## Proteins co-purifying with HA-tagged EIF4G3 from late-exponential Leishmania infantum promastigotes

EIF4G3 is a Leishmania eIF4G homologue that scaffolds an eIF4F-like cap-binding complex with an eIF4E partner and the eIF4A helicase. Promastigotes expressing EIF4G3 with a C-terminal HA tag were harvested after 48 h, in late exponential growth. Anti-HA pull-downs from cytoplasmic extracts were compared with pull-downs from untagged parental cells.

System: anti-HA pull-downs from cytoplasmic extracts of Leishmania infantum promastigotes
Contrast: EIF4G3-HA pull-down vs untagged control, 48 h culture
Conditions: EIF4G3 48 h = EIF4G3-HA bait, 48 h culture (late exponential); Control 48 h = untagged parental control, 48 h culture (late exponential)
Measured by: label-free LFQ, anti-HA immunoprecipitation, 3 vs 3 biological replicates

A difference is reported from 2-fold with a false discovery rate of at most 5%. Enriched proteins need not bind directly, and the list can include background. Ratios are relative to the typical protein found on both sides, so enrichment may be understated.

Of 72 proteins compared, 24 were enriched.

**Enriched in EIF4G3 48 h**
LINF_010012900, eukaryotic initiation factor 4a - putative — 11-fold, 3/3 agree
LINF_360007100, elongation factor 2 — 7.2-fold, 3/3 agree
LINF_360060700, 40S ribosomal protein SA - putative — 2.9-fold, 3/3 agree
LINF_350027200, RNA-binding protein - putative — 2.9-fold, 3/3 agree
LINF_330010000, heat shock protein 83-17 — 2.8-fold, 3/3 agree
LINF_300030200, heat shock 70-related protein 1 - mitochondrial precursor - putative — 2.6-fold, 3/3 agree
LINF_320009100, ATP-dependent RNA helicase - putative — 2.3-fold, 3/3 agree
LINF_270019000, T-complex protein 1 - beta subunit - putative — 2.2-fold, 3/3 agree

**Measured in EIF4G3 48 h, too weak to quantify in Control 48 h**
LINF_160022100, eukaryotic translation initiation factor 4 gamma - putative — 3/3 replicates
LINF_300009600, eukaryotic translation initiation factor 4E - putative — 3/3 replicates
LINF_200006100, phosphoglycerate kinase C - glycosomal — 3/3 replicates
LINF_170011800, RNA-binding protein - putative — 3/3 replicates
LINF_300033500, chaperonin HSP60/CNP60 - putative — 3/3 replicates
LINF_360037500, succinyl-CoA ligase — 3/3 replicates
LINF_180010900, RNA binding protein - putative — 3/3 replicates
LINF_130012200, ubiquitin-like protein — 3/3 replicates
LINF_180008000, hypothetical protein - conserved — 3/3 replicates
LINF_220005800, heat shock protein DNAJ - putative — 3/3 replicates
LINF_270016900, vesicular transport protein (CDC48 homologue) - putative — 3/3 replicates
LINF_210009700, hypothetical protein - conserved — 3/3 replicates
LINF_130012100, oxidoreductase-like protein — 3/3 replicates
LINF_250005800, poly(A)-binding protein 3 — 3/3 replicates
LINF_190005100, hypothetical protein - conserved — 3/3 replicates
LINF_320024300, chaperonin HSP60 - mitochondrial precursor — 3/3 replicates

The most enriched partner is eIF4a (11.2x), followed by elongation factor 2. Several putative RNA-binding proteins and the 40S ribosomal protein SA are also enriched, which suggests association with mRNA and the small ribosomal subunit. A mitochondrial HSP70 and HSP60 are enriched as well, which may partly reflect non-specific binding.